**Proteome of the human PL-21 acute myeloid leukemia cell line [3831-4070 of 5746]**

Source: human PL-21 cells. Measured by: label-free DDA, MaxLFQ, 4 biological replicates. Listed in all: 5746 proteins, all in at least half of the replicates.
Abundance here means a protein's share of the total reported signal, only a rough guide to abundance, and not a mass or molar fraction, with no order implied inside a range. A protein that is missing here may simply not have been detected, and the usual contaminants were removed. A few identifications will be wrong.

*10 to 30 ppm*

| symbol | protein id | protein name |
| --- | --- | --- |
| ABHD16A | O95870 | Phosphatidylserine lipase ABHD16A |
| ACOX3 | O15254 | Peroxisomal acyl-coenzyme A oxidase 3 |
| ACSF3 | Q4G176 | Malonate--CoA ligase ACSF3, mitochondrial |
| ACTR5 | Q9H9F9 | Actin-related protein 5 |
| ACYP1 | P07311 | Acylphosphatase-1 |
| ADO | Q96SZ5 | 2-aminoethanethiol dioxygenase |
| AFG2B | Q9BVQ7 | ATPase family gene 2 protein homolog B |
| AFTPH | Q6ULP2 | Aftiphilin |
| AKAP13 | Q12802 | A-kinase anchor protein 13 |
| ANKRD10 | Q9NXR5 | Ankyrin repeat domain-containing protein 10 |
| AP1S2 | P56377 | AP-1 complex subunit sigma-2 |
| APOOL | Q6UXV4 | MICOS complex subunit MIC27 |
| ARNT | P27540 | Aryl hydrocarbon receptor nuclear translocator |
| ATAD2B | Q9ULI0 | ATPase family AAA domain-containing protein 2B |
| ATRN | O75882 | Attractin |
| AVEN | Q9NQS1 | Cell death regulator Aven |
| BAZ2A | Q9UIF9 | Bromodomain adjacent to zinc finger domain protein 2A |
| BCL2L11 | O43521 | Bcl-2-like protein 11 |
| BECN1 | Q14457 | Beclin-1 |
| BET1 | O15155 | BET1 homolog |
| BLOC1S2 | Q6QNY1 | Biogenesis of lysosome-related organelles complex 1 subunit 2 |
| BLTP3A | Q6BDS2 | Bridge-like lipid transfer protein family member 3A |
| BUD13 | Q9BRD0 | BUD13 homolog |
| C11orf68 | Q9H3H3 | UPF0696 protein C11orf68 |
| CASP7 | P55210 | Caspase-7 |
| CDK2AP1/CDK2AP2 | O14519 | Cyclin-dependent kinase 2-associated protein 1 |
| CDK8 | P49336 | Cyclin-dependent kinase 8 |
| CDYL | Q9Y232 | Chromodomain Y-like protein |
| CEBPE | Q15744 | CCAAT/enhancer-binding protein epsilon |
| CENPV | Q7Z7K6 | Centromere protein V |
| CEP350 | Q5VT06 | Centrosome-associated protein 350 |
| CETN2 | P41208 | Centrin-2 |
| CHMP3 | Q9Y3E7 | Charged multivesicular body protein 3 |
| CLGN | O14967 | Calmegin |
| CLK3 | P49761 | Dual specificity protein kinase CLK3 |
| CMC1 | Q7Z7K0 | COX assembly mitochondrial protein homolog |
| CNOT7 | Q9UIV1 | CCR4-NOT transcription complex subunit 7 |
| COMMD8 | Q9NX08 | COMM domain-containing protein 8 |
| CRYL1 | Q9Y2S2 | Lambda-crystallin homolog |
| CRYZL1 | O95825 | Quinone oxidoreductase-like protein 1 |
| CTBS | Q01459 | Di-N-acetylchitobiase |
| CTU2 | Q2VPK5 | Cytoplasmic tRNA 2-thiolation protein 2 |
| CYB5R1 | Q9UHQ9 | NADH-cytochrome b5 reductase 1 |
| CYB5R4 | Q7L1T6 | Cytochrome b5 reductase 4 |
| DAXX | Q9UER7 | Death domain-associated protein 6 |
| DCTN6 | O00399 | Dynactin subunit 6 |
| DDA1 | Q9BW61 | DET1- and DDB1-associated protein 1 |
| DDHD2 | O94830 | Triacylglycerol hydrolase DDHD2 |
| DDX59 | Q5T1V6 | Probable ATP-dependent RNA helicase DDX59 |
| DHCR24 | Q15392 | Delta(24)-sterol reductase |
| DHX33 | Q9H6R0 | ATP-dependent RNA helicase DHX33 |
| DYRK1A | Q13627 | Dual specificity tyrosine-phosphorylation-regulated kinase 1A |
| ECE2 | O60344 | Endothelin-converting enzyme 2 |
| ECSIT | Q9BQ95 | Evolutionarily conserved signaling intermediate in Toll pathway, mitochondrial |
| EDEM3 | Q9BZQ6 | ER degradation-enhancing alpha-mannosidase-like protein 3 |
| EHMT2 | Q96KQ7 | Histone-lysine N-methyltransferase EHMT2 |
| EIF4E2 | O60573 | Eukaryotic translation initiation factor 4E type 2 |
| EIF4EBP2 | Q13542 | Eukaryotic translation initiation factor 4E-binding protein 2 |
| ELMOD2 | Q8IZ81 | ELMO domain-containing protein 2 |
| ELP4 | Q96EB1 | Elongator complex protein 4 |
| ERBIN | Q96RT1 | Erbin |
| ERCC6L | Q2NKX8 | DNA excision repair protein ERCC-6-like |
| EVI2B | P34910 | Protein EVI2B |
| EXOC6 | Q8TAG9 | Exocyst complex component 6 |
| FAR1 | Q8WVX9 | Fatty acyl-CoA reductase 1 |
| FKBPL | Q9UIM3 | FK506-binding protein-like |
| FNDC3A | Q9Y2H6 | Fibronectin type-III domain-containing protein 3A |
| FOXP1 | Q9H334 | Forkhead box protein P1 |
| GALNS | P34059 | N-acetylgalactosamine-6-sulfatase |
| GAMT | Q14353 | Guanidinoacetate N-methyltransferase |
| GCFC2 | P16383 | Intron Large complex component GCFC2 |
| GEMIN6 | Q8WXD5 | Gem-associated protein 6 |
| GHITM | Q9H3K2 | Growth hormone-inducible transmembrane protein |
| GK/GK3 | P32189 | Glycerol kinase |
| GLMP | Q8WWB7 | Glycosylated lysosomal membrane protein |
| GMFB | P60983 | Glia maturation factor beta |
| GNG10/DNAJC25 | P50151 | Guanine nucleotide-binding protein G(I)/G(S)/G(O) subunit gamma-10 |
| GPATCH11 | Q8N954 | G patch domain-containing protein 11 |
| GPR107 | Q5VW38 | Protein GPR107 |
| GPX7 | Q96SL4 | Glutathione peroxidase 7 |
| GTF2H2/GTF2H2C | Q13888 | General transcription factor IIH subunit 2 |
| HDAC4 | P56524 | Histone deacetylase 4 |
| HECTD3 | Q5T447 | E3 ubiquitin-protein ligase HECTD3 |
| HIKESHI | Q53FT3 | Protein Hikeshi |
| HS1BP3 | Q53T59 | HCLS1-binding protein 3 |
| HSPA13 | P48723 | Heat shock 70 kDa protein 13 |
| HTATIP2 | Q9BUP3 | Protein HTATIP2 |
| IAH1 | Q2TAA2 | Isoamyl acetate-hydrolyzing esterase 1 homolog |
| IFT25 | Q9Y547 | Intraflagellar transport protein 25 homolog |
| IL16 | Q14005 | Pro-interleukin-16 |
| INSR | P06213 | Insulin receptor |
| INTS10 | Q9NVR2 | Integrator complex subunit 10 |
| INTS11 | Q5TA45 | Integrator complex subunit 11 |
| IQGAP3 | Q86VI3 | Ras GTPase-activating-like protein IQGAP3 |
| ITPRIP | Q8IWB1 | Inositol 1,4,5-trisphosphate receptor-interacting protein |
| JUND | P17535 | Transcription factor JunD |
| KATNA1 | O75449 | Katanin p60 ATPase-containing subunit A1 |
| KDM5C | P41229 | Lysine-specific demethylase 5C |
| KIF23 | Q02241 | Kinesin-like protein KIF23 |
| L3MBTL2 | Q969R5 | Lethal(3)malignant brain tumor-like protein 2 |
| LIG4 | P49917 | DNA ligase 4 |
| LIN7C | Q9NUP9 | Protein lin-7 homolog C |
| LYPLAL1 | Q5VWZ2 | Lysophospholipase-like protein 1 |
| MAP2K7 | O14733 | Dual specificity mitogen-activated protein kinase kinase 7 |
| MBD4 | O95243 | Methyl-CpG-binding domain protein 4 |
| MEAF6 | Q9HAF1 | Chromatin modification-related protein MEAF6 |
| MED15 | Q96RN5 | Mediator of RNA polymerase II transcription subunit 15 |
| METTL14 | Q9HCE5 | N(6)-adenosine-methyltransferase non-catalytic subunit METTL14 |
| METTL26 | Q96S19 | Methyltransferase-like 26 |
| MICU2 | Q8IYU8 | Calcium uptake protein 2, mitochondrial |
| MID1IP1 | Q9NPA3 | Mid1-interacting protein 1 |
| MIEN1 | Q9BRT3 | Migration and invasion enhancer 1 |
| MLYCD | O95822 | Malonyl-CoA decarboxylase, mitochondrial |
| MPC1 | Q9Y5U8 | Mitochondrial pyruvate carrier 1 |
| MPDU1 | O75352 | Mannose-P-dolichol utilization defect 1 protein |
| MRGBP | Q9NV56 | MRG/MORF4L-binding protein |
| MRM1 | Q6IN84 | rRNA methyltransferase 1, mitochondrial |
| MRPL16 | Q9NX20 | Large ribosomal subunit protein uL16m |
| MRPL2 | Q5T653 | Large ribosomal subunit protein uL2m |
| MRPL20 | Q9BYC9 | Large ribosomal subunit protein bL20m |
| MRPL27 | Q9P0M9 | Large ribosomal subunit protein bL27m |
| MRPL40 | Q9NQ50 | Large ribosomal subunit protein mL40 |
| MRPL54 | Q6P161 | Large ribosomal subunit protein mL54 |
| MRPS11 | P82912 | Small ribosomal subunit protein uS11m |
| MRPS14 | O60783 | Small ribosomal subunit protein uS14m |
| MRPS17 | Q9Y2R5 | Small ribosomal subunit protein uS17m |
| MT-ND5 | P03915 | NADH-ubiquinone oxidoreductase chain 5 |
| MTCH1 | Q9NZJ7 | Mitochondrial carrier homolog 1 |
| MTF2 | Q9Y483 | Metal-response element-binding transcription factor 2 |
| MYB | P10242 | Transcriptional activator Myb |
| NAA20 | P61599 | N-alpha-acetyltransferase 20 |
| NADSYN1 | Q6IA69 | Glutamine-dependent NAD(+) synthetase |
| NCK1 | P16333 | SH2/SH3 adapter protein NCK1 |
| NDUFA12 | Q9UI09 | NADH dehydrogenase [ubiquinone] 1 alpha subcomplex subunit 12 |
| NDUFB1 | O75438 | NADH dehydrogenase [ubiquinone] 1 beta subcomplex subunit 1 |
| NELFE | P18615 | Negative elongation factor E |
| NMNAT1 | Q9HAN9 | Nicotinamide/nicotinic acid mononucleotide adenylyltransferase 1 |
| NSUN4 | Q96CB9 | 5-cytosine rRNA methyltransferase NSUN4 |
| NTMT1 | Q9BV86 | N-terminal Xaa-Pro-Lys N-methyltransferase 1 |
| NUDT16L1 | Q9BRJ7 | Tudor-interacting repair regulator protein |
| NUDT19 | A8MXV4 | Acyl-coenzyme A diphosphatase NUDT19 |
| OGA | O60502 | Protein O-GlcNAcase |
| OMA1 | Q96E52 | Metalloendopeptidase OMA1, mitochondrial |
| OSBPL5 | Q9H0X9 | Oxysterol-binding protein-related protein 5 |
| OSBPL9 | Q96SU4 | Oxysterol-binding protein-related protein 9 |
| PAK1 | Q13153 | Serine/threonine-protein kinase PAK 1 |
| PATL1 | Q86TB9 | Protein PAT1 homolog 1 |
| PAXBP1 | Q9Y5B6 | PAX3- and PAX7-binding protein 1 |
| PDCD2L | Q9BRP1 | Programmed cell death protein 2-like |
| PDE4D | Q08499 | 3',5'-cyclic-AMP phosphodiesterase 4D |
| PDP1 | Q9P0J1 | [Pyruvate dehydrogenase [acetyl-transferring]]-phosphatase 1, mitochondrial |
| PDPK1/PDPK2P | O15530 | 3-phosphoinositide-dependent protein kinase 1 |
| PHF8 | Q9UPP1 | Histone lysine demethylase PHF8 |
| PIAS1 | O75925 | E3 SUMO-protein ligase PIAS1 |
| PISD | Q9UG56 | Phosphatidylserine decarboxylase proenzyme, mitochondrial |
| PNKD | Q8N490 | Probable thioesterase PNKD |
| POGLUT1 | Q8NBL1 | Protein O-glucosyltransferase 1 |
| POLR2D | O15514 | DNA-directed RNA polymerase II subunit RPB4 |
| POLR3B | Q9NW08 | DNA-directed RNA polymerase III subunit RPC2 |
| PRKAR2B | P31323 | cAMP-dependent protein kinase type II-beta regulatory subunit |
| PSEN1 | P49768 | Presenilin-1 |
| PSTPIP1 | O43586 | Proline-serine-threonine phosphatase-interacting protein 1 |
| PTPN9 | P43378 | Tyrosine-protein phosphatase non-receptor type 9 |
| PUDP | Q08623 | Pseudouridine-5'-phosphatase |
| QSOX1 | O00391 | Sulfhydryl oxidase 1 |
| RABGEF1 | Q9UJ41 | Rab5 GDP/GTP exchange factor |
| RABGGTB | P53611 | Geranylgeranyl transferase type-2 subunit beta |
| RAD51AP1 | Q96B01 | RAD51-associated protein 1 |
| RAP1A | P62834 | Ras-related protein Rap-1A |
| RB1CC1 | Q8TDY2 | RB1-inducible coiled-coil protein 1 |
| RBM15B | Q8NDT2 | Putative RNA-binding protein 15B |
| RDH11 | Q8TC12 | Retinol dehydrogenase 11 |
| REL | Q04864 | Proto-oncogene c-Rel |
| RFX5 | P48382 | DNA-binding protein RFX5 |
| RIDA | P52758 | 2-iminobutanoate/2-iminopropanoate deaminase |
| RMND5A | Q9H871 | E3 ubiquitin-protein transferase RMND5A |
| RNASE3 | P12724 | Eosinophil cationic protein |
| RPL37 | P61927 | Large ribosomal subunit protein eL37 |
| RPUSD4 | Q96CM3 | Pseudouridylate synthase RPUSD4, mitochondrial |
| RRAGA/RRAGB | Q7L523 | Ras-related GTP-binding protein A |
| RSBN1 | Q5VWQ0 | Lysine-specific demethylase 9 |
| RWDD1 | Q9H446 | RWD domain-containing protein 1 |
| SAMD9 | Q5K651 | Sterile alpha motif domain-containing protein 9 |
| SCFD2 | Q8WU76 | Sec1 family domain-containing protein 2 |
| SDHAF4 | Q5VUM1 | Succinate dehydrogenase assembly factor 4, mitochondrial |
| SEC61G | P60059 | Protein transport protein Sec61 subunit gamma |
| SENP3 | Q9H4L4 | Sentrin-specific protease 3 |
| SETDB1 | Q15047 | Histone-lysine N-methyltransferase SETDB1 |
| SETMAR | Q53H47 | Histone-lysine N-methyltransferase SETMAR |
| SETX | Q7Z333 | Probable helicase senataxin |
| SHCBP1 | Q8NEM2 | SHC SH2 domain-binding protein 1 |
| SHPK | Q9UHJ6 | Sedoheptulokinase |
| SIL1 | Q9H173 | Nucleotide exchange factor SIL1 |
| SIRT2 | Q8IXJ6 | NAD-dependent protein deacetylase sirtuin-2 |
| SLC25A15 | Q9Y619 | Mitochondrial ornithine transporter 1 |
| SMG9 | Q9H0W8 | Nonsense-mediated mRNA decay factor SMG9 |
| SMIM11 | P58511 | Small integral membrane protein 11 |
| SMIM12 | Q96EX1 | Small integral membrane protein 12 |
| SPC25 | Q9HBM1 | Kinetochore protein Spc25 |
| STAM2 | O75886 | Signal transducing adapter molecule 2 |
| STEEP1 | Q9H5V9 | STING ER exit protein |
| STRN3 | Q13033 | Striatin-3 |
| STX5 | Q13190 | Syntaxin-5 |
| SYF2 | O95926 | Pre-mRNA-splicing factor SYF2 |
| TAF2 | Q6P1X5 | Transcription initiation factor TFIID subunit 2 |
| TARBP1 | Q13395 | tRNA (guanosine(18)-2'-O)-methyltransferase TARBP1 |
| TBC1D2 | Q9BYX2 | TBC1 domain family member 2A |
| TBC1D24 | Q9ULP9 | TBC1 domain family member 24 |
| TBC1D9B | Q66K14 | TBC1 domain family member 9B |
| THAP12 | O43422 | 52 kDa repressor of the inhibitor of the protein kinase |
| TIMM21 | Q9BVV7 | Mitochondrial import inner membrane translocase subunit Tim21 |
| TMED1 | Q13445 | Transmembrane emp24 domain-containing protein 1 |
| TMEM126A | Q9H061 | Transmembrane protein 126A |
| TMEM14C | Q9P0S9 | Transmembrane protein 14C |
| TMEM209 | Q96SK2 | Transmembrane protein 209 |
| TMEM87A | Q8NBN3 | Transmembrane protein 87A |
| TMUB1 | Q9BVT8 | Transmembrane and ubiquitin-like domain-containing protein 1 |
| TOR1A | O14656 | Torsin-1A |
| TOR3A | Q9H497 | Torsin-3A |
| TRADD | Q15628 | Tumor necrosis factor receptor type 1-associated DEATH domain protein |
| TRAPPC11 | Q7Z392 | Trafficking protein particle complex subunit 11 |
| TREX1 | Q9NSU2 | Three-prime repair exonuclease 1 |
| TRMT61B | Q9BVS5 | tRNA (adenine(58)-N(1))-methyltransferase, mitochondrial |
| TTC19 | Q6DKK2 | Tetratricopeptide repeat protein 19, mitochondrial |
| TTC33 | Q6PID6 | Tetratricopeptide repeat protein 33 |
| TTC9C | Q8N5M4 | Tetratricopeptide repeat protein 9C |
| TUT7 | Q5VYS8 | Terminal uridylyltransferase 7 |
| UBR2 | Q8IWV8 | E3 ubiquitin-protein ligase UBR2 |
| UBXN6 | Q9BZV1 | UBX domain-containing protein 6 |
| URB2 | Q14146 | Unhealthy ribosome biogenesis protein 2 homolog |
| URM1 | Q9BTM9 | Ubiquitin-related modifier 1 |
| USP13 | Q92995 | Ubiquitin carboxyl-terminal hydrolase 13 |
| USP25 | Q9UHP3 | Ubiquitin carboxyl-terminal hydrolase 25 |
| VEZF1 | Q14119 | Vascular endothelial zinc finger 1 |
| WDR81 | Q562E7 | WD repeat-containing protein 81 |
| YEATS4 | O95619 | YEATS domain-containing protein 4 |
| YTHDC2 | Q9H6S0 | 3'-5' RNA helicase YTHDC2 |
| ZC3H7B | Q9UGR2 | Zinc finger CCCH domain-containing protein 7B |
| ZMIZ1 | Q9ULJ6 | Zinc finger MIZ domain-containing protein 1 |
| ZNF24 | P17028 | Zinc finger protein 24 |